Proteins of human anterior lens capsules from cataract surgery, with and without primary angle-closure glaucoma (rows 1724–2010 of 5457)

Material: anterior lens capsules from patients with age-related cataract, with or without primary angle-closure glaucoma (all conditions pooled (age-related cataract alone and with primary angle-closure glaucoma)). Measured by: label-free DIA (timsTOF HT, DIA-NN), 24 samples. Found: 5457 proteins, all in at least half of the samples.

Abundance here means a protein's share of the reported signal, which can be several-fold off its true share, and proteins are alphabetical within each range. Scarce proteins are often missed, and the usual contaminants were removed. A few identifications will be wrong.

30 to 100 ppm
gene	protein
ABCB7	Iron-sulfur clusters transporter ABCB7, mitochondrial
ABHD11	sn-1-specific diacylglycerol lipase ABHD11
ACAD9	Complex I assembly factor ACAD9, mitochondrial
ACOT1	Acyl-coenzyme A thioesterase 1
ACOT13	Acyl-coenzyme A thioesterase 13
ACP6	Lysophosphatidic acid phosphatase type 6
ADAMTS5	A disintegrin and metalloproteinase with thrombospondin motifs 5
ADI1	Acireductone dioxygenase
AFDN	Afadin
AGPAT3	1-acyl-sn-glycerol-3-phosphate acyltransferase gamma
AIG1	Androgen-induced gene 1 protein
AIP	AH receptor-interacting protein
AKR1C3	Aldo-keto reductase family 1 member C3
ALCAM	CD166 antigen
ALDH1B1	Aldehyde dehydrogenase X, mitochondrial
ALYREF	THO complex subunit 4
AMDHD2	N-acetylglucosamine-6-phosphate deacetylase
ANKFY1	Rabankyrin-5
AP1B1	AP-1 complex subunit beta-1
AP1G1	AP-1 complex subunit gamma-1
AP1M1	AP-1 complex subunit mu-1
AP3B1	AP-3 complex subunit beta-1
AP3D1	AP-3 complex subunit delta-1
API5	Apoptosis inhibitor 5
APOOL	MICOS complex subunit MIC27
ARFGEF2	Brefeldin A-inhibited guanine nucleotide-exchange protein 2
ARG1	Arginase-1
ARMC10	Armadillo repeat-containing protein 10
ARPP19	cAMP-regulated phosphoprotein 19
ASAH1	Acid ceramidase
ATP2A3	Sarcoplasmic/endoplasmic reticulum calcium ATPase 3
ATP6V1C1	V-type proton ATPase subunit C 1
BCAT2	Branched-chain-amino-acid aminotransferase, mitochondrial
BCKDHB	2-oxoisovalerate dehydrogenase subunit beta, mitochondrial
BMP2K	BMP-2-inducible protein kinase
BOLA2	BolA-like protein 2
BROX	BRO1 domain-containing protein BROX
BZW2	eIF5-mimic protein 1
C4B	Complement C4-B
CACNA2D2	Voltage-dependent calcium channel subunit alpha-2/delta-2
CAD	Multifunctional protein CAD
CAMK2D	Calcium/calmodulin-dependent protein kinase type II subunit delta
CAMLG	Guided entry of tail-anchored proteins factor CAMLG
CCDC93	Coiled-coil domain-containing protein 93
CDC42BPB	Serine/threonine-protein kinase MRCK beta
CDH1	Cadherin-1
CDH13	Cadherin-13
CDK5	Cyclin-dependent kinase 5
CDO1	Cysteine dioxygenase type 1
CDV3	Protein CDV3 homolog
CELF1	CUGBP Elav-like family member 1
CHST7	Carbohydrate sulfotransferase 7
CNTNAP1	Contactin-associated protein 1
COPB1	Coatomer subunit beta
COPB2	Coatomer subunit beta'
COPG1	Coatomer subunit gamma-1
COPS3	COP9 signalosome complex subunit 3
COPS6	COP9 signalosome complex subunit 6
COPS7B	COP9 signalosome complex subunit 7b
COPS8	COP9 signalosome complex subunit 8
COQ8A	Atypical kinase COQ8A, mitochondrial
CPB2	Carboxypeptidase B2
CPQ	Carboxypeptidase Q
CPT2	Carnitine O-palmitoyltransferase 2, mitochondrial
CSK	Tyrosine-protein kinase CSK
CSTF2	Cleavage stimulation factor subunit 2
CTBP2	C-terminal-binding protein 2
CTNNA2	Catenin alpha-2
CTNNAL1	Alpha-catulin
CTSH	Pro-cathepsin H
CTSZ	Cathepsin Z
CUL1	Cullin-1
CYFIP1	Cytoplasmic FMR1-interacting protein 1
DAB2	Disabled homolog 2
DAG1	Dystroglycan 1
DCN	Decorin
DDB2	DNA damage-binding protein 2
DEK	Protein DEK
DENR	Density-regulated protein
DHX36	ATP-dependent DNA/RNA helicase DHX36
DNAJC11	DnaJ homolog subfamily C member 11
DNPH1	5-hydroxymethyl-dUMP N-hydrolase
DOCK5	Dedicator of cytokinesis protein 5
DPCD	Protein DPCD
DPM1	Dolichol-phosphate mannosyltransferase subunit 1
DSP	Desmoplakin
DTNA	Dystrobrevin alpha
DTX3L	E3 ubiquitin-protein ligase DTX3L
DUSP23	Dual specificity protein phosphatase 23
ECI2	Enoyl-CoA delta isomerase 2
EFEMP1	EGF-containing fibulin-like extracellular matrix protein 1
EIF2B5	Translation initiation factor eIF2B subunit epsilon
EIF2D	Eukaryotic translation initiation factor 2D
EIF2S2	Eukaryotic translation initiation factor 2 subunit 2
EIF3J	Eukaryotic translation initiation factor 3 subunit J
EIF3K	Eukaryotic translation initiation factor 3 subunit K
EIF4B	Eukaryotic translation initiation factor 4B
EIPR1	EARP and GARP complex-interacting protein 1
ELOB	Elongin-B
ERH	Enhancer of rudimentary homolog
EXOC7	Exocyst complex component 7
FAF2	FAS-associated factor 2
FAM120C	Constitutive coactivator of PPAR-gamma-like protein 2
FERMT2	Fermitin family homolog 2
FHIT	Bis(5'-adenosyl)-triphosphatase
FITM2	Acyl-coenzyme A diphosphatase FITM2
FOLR1	Folate receptor alpha
FYCO1	FYVE and coiled-coil domain-containing protein 1
GALC	Galactocerebrosidase
GCN1	Stalled ribosome sensor GCN1
GFM1	Elongation factor G, mitochondrial
GJA1	Gap junction alpha-1 protein
GMPPB	Mannose-1-phosphate guanylyltransferase catalytic subunit beta
GNAO1	Guanine nucleotide-binding protein G(o) subunit alpha
GNAS	Guanine nucleotide-binding protein G(s) subunit alpha isoforms short
GPD1	Glycerol-3-phosphate dehydrogenase [NAD(+)], cytoplasmic
GRIPAP1	GRIP1-associated protein 1
GTF2I	General transcription factor II-I
GYG1	Glycogenin-1
HDAC2	Histone deacetylase 2
HDHD2	Haloacid dehalogenase-like hydrolase domain-containing protein 2
HEXA	Beta-hexosaminidase subunit alpha
HINT2	Adenosine 5'-monophosphoramidase HINT2
HLA-A	HLA class I histocompatibility antigen, A alpha chain
HNRNPAB	Heterogeneous nuclear ribonucleoprotein A/B
HSD17B4	Peroxisomal multifunctional enzyme type 2
HSD17B8	(3R)-3-hydroxyacyl-CoA dehydrogenase
HSPB2	Heat shock protein beta-2
HTATSF1	17S U2 SnRNP complex component HTATSF1
IAH1	Isoamyl acetate-hydrolyzing esterase 1 homolog
IFITM3	Interferon-induced transmembrane protein 3
IGFALS	Insulin-like growth factor-binding protein complex acid labile subunit
IGHV5-51	Immunoglobulin heavy variable 5-51
IGKV3-20	Immunoglobulin kappa variable 3-20
IGLV3-19	Immunoglobulin lambda variable 3-19
IMPDH2	Inosine-5'-monophosphate dehydrogenase 2
INPP1	Inositol polyphosphate 1-phosphatase
IRGQ	Immunity-related GTPase family Q protein
ISG15	Ubiquitin-like protein ISG15
ITPA	Inosine triphosphate pyrophosphatase
ITSN2	Intersectin-2
JCHAIN	Immunoglobulin J chain
KDM4B	Lysine-specific demethylase 4B
KPNA3	Importin subunit alpha-4
L2HGDH	L-2-hydroxyglutarate dehydrogenase, mitochondrial
LAMP1	Lysosome-associated membrane glycoprotein 1
LAMTOR1	Ragulator complex protein LAMTOR1
LASP1	LIM and SH3 domain protein 1
LCLAT1	Lysocardiolipin acyltransferase 1
LCP1	Plastin-2
LEMD2	LEM domain-containing protein 2
LRSAM1	E3 ubiquitin-protein ligase LRSAM1
LSM6	U6 snRNA-associated Sm-like protein LSm6
LTBP2	Latent-transforming growth factor beta-binding protein 2
LTF	Lactotransferrin
LZIC	Protein LZIC
MAOA	Amine oxidase [flavin-containing] A
MAOB	Amine oxidase [flavin-containing] B
MCCC1	Methylcrotonoyl-CoA carboxylase subunit alpha, mitochondrial
METTL14	N(6)-adenosine-methyltransferase non-catalytic subunit METTL14
MFN2	Mitofusin-2
MINK1	Misshapen-like kinase 1
MRC2	C-type mannose receptor 2
MRI1	Methylthioribose-1-phosphate isomerase
MRPS33	Small ribosomal subunit protein mS33
MTOR	Serine/threonine-protein kinase mTOR
MTX1	Metaxin-1
MYEF2	Myelin expression factor 2
NAE1	NEDD8-activating enzyme E1 regulatory subunit
NANS	N-acetylneuraminate-9-phosphate synthase
NAPRT	Nicotinate phosphoribosyltransferase
NCALD	Neurocalcin-delta
NDUFAF4	NADH dehydrogenase [ubiquinone] 1 alpha subcomplex assembly factor 4
NDUFS4	NADH dehydrogenase [ubiquinone] iron-sulfur protein 4, mitochondrial
NEDD4L	E3 ubiquitin-protein ligase NEDD4-like
NEFM	Neurofilament medium polypeptide
NME3	Nucleoside diphosphate kinase 3
NOP58	Nucleolar protein 58
NPC2	NPC intracellular cholesterol transporter 2
NPTN	Neuroplastin
NTRK2	BDNF/NT-3 growth factors receptor
NUDCD2	NudC domain-containing protein 2
NUP214	Nuclear pore complex protein Nup214
NUP98	Nuclear pore complex protein Nup98-Nup96
NXN	Nucleoredoxin
OSBP	Oxysterol-binding protein 1
P3H1	Prolyl 3-hydroxylase 1
PACS1	Phosphofurin acidic cluster sorting protein 1
PALM	Paralemmin-1
PBXIP1	Pre-B-cell leukemia transcription factor-interacting protein 1
PCYT2	Ethanolamine-phosphate cytidylyltransferase
PDLIM5	PDZ and LIM domain protein 5
PDPR	Pyruvate dehydrogenase phosphatase regulatory subunit, mitochondrial
PDXK	Pyridoxal kinase
PDXP	Chronophin
PGM2	Phosphopentomutase
PHLDB1	Pleckstrin homology-like domain family B member 1
PIP4K2C	Phosphatidylinositol 5-phosphate 4-kinase type-2 gamma
PLEKHA2	Pleckstrin homology domain-containing family A member 2
PMEL	Melanocyte protein PMEL
POGLUT3	Protein O-glucosyltransferase 3
POLR2E	DNA-directed RNA polymerases I, II, and III subunit RPABC1
PPCS	Phosphopantothenate--cysteine ligase
PPFIBP2	Liprin-beta-2
PPP1R9B	Neurabin-2
PPP3R1	Calcineurin subunit B type 1
PREP	Prolyl endopeptidase
PRKRA	Interferon-inducible double-stranded RNA-dependent protein kinase activator A
PRPS2	Ribose-phosphate pyrophosphokinase 2
PSMD5	26S proteasome non-ATPase regulatory subunit 5
PTPN1	Tyrosine-protein phosphatase non-receptor type 1
PTPN11	Tyrosine-protein phosphatase non-receptor type 11
PTPN23	Tyrosine-protein phosphatase non-receptor type 23
PURB	Transcriptional regulator protein Pur-beta
RAB13	Ras-related protein Rab-13
RAB23	Ras-related protein Rab-23
RABGGTA	Geranylgeranyl transferase type-2 subunit alpha
RABL3	Rab-like protein 3
RANBP2	E3 SUMO-protein ligase RanBP2
RANBP3	Ran-binding protein 3
RANGAP1	Ran GTPase-activating protein 1
RAP2B	Ras-related protein Rap-2b
RAP2C	Ras-related protein Rap-2c
RDH11	Retinol dehydrogenase 11
RECQL	ATP-dependent DNA helicase Q1
RHD	Blood group Rh(D) polypeptide
RNPEP	Aminopeptidase B
RRBP1	Ribosome-binding protein 1
RSL1D1	Ribosomal L1 domain-containing protein 1
S100A16	Protein S100-A16
SAE1	SUMO-activating enzyme subunit 1
SARNP	SAP domain-containing ribonucleoprotein
SCO1	Protein SCO1 homolog, mitochondrial
SDCBP	Syntenin-1
SEC31A	Protein transport protein Sec31A
SEC61B	Protein transport protein Sec61 subunit beta
SELENOF	Selenoprotein F
SEPSECS	O-phosphoseryl-tRNA(Sec) selenium transferase
SERPIND1	Heparin cofactor 2
SERPINH1	Serpin H1
SF3B3	Splicing factor 3B subunit 3
SFXN3	Sideroflexin-3
SH3BGRL2	SH3 domain-binding glutamic acid-rich-like protein 2
SMARCA5	SWI/SNF-related matrix-associated actin-dependent regulator of chromatin subfamily A member 5
SND1	Staphylococcal nuclease domain-containing protein 1
SNX2	Sorting nexin-2
SPECC1	Cytospin-B
SPRYD4	SPRY domain-containing protein 4
SPTBN2	Spectrin beta chain, non-erythrocytic 2
SRM	Spermidine synthase
SRR	Serine racemase
SRRT	Serrate RNA effector molecule homolog
SRSF6	Serine/arginine-rich splicing factor 6
SSR1	Translocon-associated protein subunit alpha
STAG2	Cohesin subunit SA-2
STAU1	Double-stranded RNA-binding protein Staufen homolog 1
STMN1	Stathmin
STOML2	Stomatin-like protein 2, mitochondrial
STT3B	Dolichyl-diphosphooligosaccharide--protein glycosyltransferase subunit STT3B
STXBP3	Syntaxin-binding protein 3
SUGT1	Protein SGT1 homolog
SUPV3L1	ATP-dependent RNA helicase SUPV3L1, mitochondrial
TBC1D24	TBC1 domain family member 24
TBCD	Tubulin-specific chaperone D
TMED4	Transmembrane emp24 domain-containing protein 4
TMX3	Protein disulfide-isomerase TMX3
TMX4	Thioredoxin-related transmembrane protein 4
TOMM40	Mitochondrial import receptor subunit TOM40 homolog
TPR	Nucleoprotein TPR
TRA2B	Transformer-2 protein homolog beta
TSTD1	Thiosulfate:glutathione sulfurtransferase
TUBG1	Tubulin gamma-1 chain
TXNDC17	Thioredoxin domain-containing protein 17
UACA	Uveal autoantigen with coiled-coil domains and ankyrin repeats
UAP1L1	UDP-N-acetylhexosamine pyrophosphorylase-like protein 1
UBE2M	NEDD8-conjugating enzyme Ubc12
UNC45A	Protein unc-45 homolog A
USO1	General vesicular transport factor p115
USP47	Ubiquitin carboxyl-terminal hydrolase 47
VEGFB	Vascular endothelial growth factor B
VPS13C	Intermembrane lipid transfer protein VPS13C
VPS25	Vacuolar protein-sorting-associated protein 25
VPS51	Vacuolar protein sorting-associated protein 51 homolog
WLS	Protein wntless homolog
XAB2	Pre-mRNA-splicing factor SYF1
YKT6	Synaptobrevin homolog YKT6
ZNF185	Zinc finger protein 185